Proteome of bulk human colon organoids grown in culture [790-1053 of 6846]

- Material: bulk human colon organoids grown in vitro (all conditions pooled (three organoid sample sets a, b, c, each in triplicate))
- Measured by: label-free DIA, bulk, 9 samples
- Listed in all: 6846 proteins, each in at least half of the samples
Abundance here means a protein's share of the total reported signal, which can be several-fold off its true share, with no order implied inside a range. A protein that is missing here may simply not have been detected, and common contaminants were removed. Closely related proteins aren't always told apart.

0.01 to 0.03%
- ABHD14B
- ACLY
- ACO2
- ACOT7
- ACTBL2
- ACTN1
- AGRN
- AIMP1
- AK4
- AK9
- AKR1A1
- AKR1D1
- ALDH9A1
- ANXA3
- AP1B1
- APOBR
- ARF4
- ARFGAP2
- ARGLU1
- ARL6IP5
- ARPIN
- ARPP19
- ASL
- ATP1A1
- ATP6V1F
- BCL10
- BRK1
- BSDC1
- CA12
- CAND1
- CANT1
- CCDC6
- CCDC7
- CDA
- CDC37
- CHMP2B
- CLCA4
- CLIC3
- CLIP1
- CLIP2
- CLNS1A
- CNN2
- COL17A1
- COPB2
- COPG1
- CPSF6
- CSTF2
- CTBS
- CTNND1
- CTSS
- CXADR
- CYB5B
- CYSTM1
- DDB1
- DNAH9
- DNAJB1
- DNAJC3
- DNASE2
- DNM2
- DR1
- DSTN
- DYNC1I2
- EIF1AY/EIF1AX
- EIF2B1
- EIF2S2
- EIF4A2
- EIF5
- EML4
- EPS8
- EPX
- ESD
- ETFA
- F11R
- FAM107B
- FAM162A
- FAM177A1
- FAM3D
- FBLIM1
- FMC1
- FUBP3
- FXN
- GATD3
- GFPT1
- GIMAP4
- GNB1
- GRIPAP1
- GRPEL1
- GSPT1
- H2AZ1/H2AZ2
- HLA-C
- HMGCS1
- HNRNPL
- HPRT1
- HSBP1
- HSPA4
- IGBP1
- ILF3
- IQGAP1
- KGD4
- KLC4
- LMAN2
- LSM6
- MAP7
- MAPRE1
- MATR3
- ME1
- MEP1B
- MLEC
- MRPL40
- MRPL41
- MRPL50
- MRRF
- MUC3A
- MYL6B
- NAPG
- NARS1
- NCSTN
- NDRG2
- NDUFA2
- NDUFV2
- NHSL3
- NPC2
- NPEPPS
- NUP50
- OAT
- OCIAD1
- OLFM4
- PAFAH1B1
- PAG1
- PAIP2
- PAWR
- PDXDC1
- PEX19
- PFKL
- PFN2
- PHF5A
- PHGDH
- PIR
- PKP3
- PLXNB2
- PMM2
- PPIF
- PPL
- PPP1R14B
- PPP1R3G
- PPP1R7
- PPP6R2
- PRDM2
- PRKAR2A
- PROM1
- PSMA2
- PSMA3
- PSMA6
- PSMC1
- PSMC2
- PSMC4
- PSMD2
- PSPC1
- RAB8A
- RABIF
- RABL6
- RAC1
- RBBP4
- RBM14
- RBM45
- RBM4B
- RCC1
- RHOA
- RNPEP
- RPH3A
- RPL13
- RPL34
- RPL36AL
- RPL6
- RPS10
- RPS18
- RPS27
- RPS27L
- RPS6
- RRS1
- RTN3
- RWDD1
- S100A2
- SAR1B
- SARS1
- SART1
- SCIN
- SDF2L1
- SDHAF4
- SEPTIN2
- SERPINH1
- SF1
- SIAE
- SIPA1
- SLC11A2
- SLC22A8
- SLC25A5
- SLK
- SMAP1
- SMPDL3A
- SNAP29
- SNRPB2
- SNRPD3
- SNRPGP15/SNRPG
- SPAG9
- SSB
- STK24
- STRAP
- SUCLG1
- SUGT1
- SYNCRIP
- SYNE1
- TARS1
- TES
- THRAP3
- TIMM8B
- TIMM9
- TIMP1
- TINAGL1
- TJP1
- TMF1
- TOMM6
- TP53I3
- TPP1
- TRA2B
- TRIM11
- TRIM28
- TSC22D1
- TSC22D4
- TTC1
- TTN
- TXN2
- UBE2D3
- UQCRC1
- UQCRFS1
- USO1
- VBP1
- VPS26A
- WASF2
- WBP2
- WDR77
- XPNPEP1
- XRCC6
- YBX3
- ZC3H15

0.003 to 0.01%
- EIF3I
- FKBP9
- G3BP2
- GARS1
- GNS
- GOLGA2
- KIF5B
- KLK10
- LSM4
- NUDT9
- PLCE1
- PSMC6
- PXN
- QPRT
- RPL36
- TOM1L2
- UCHL1
- VPS35
- VSIG2